# NCU04323 (dihydroorotase) in Neurospora crassa

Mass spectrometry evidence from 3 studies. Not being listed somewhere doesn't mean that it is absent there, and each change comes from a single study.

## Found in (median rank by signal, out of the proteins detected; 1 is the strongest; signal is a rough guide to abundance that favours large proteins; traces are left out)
  conidia | #690 of 3600 (1 study)
  mycelium | #800 of 3600 (1 study)
  cultured cells | #770 of 3200 (2 studies, 700 to 840)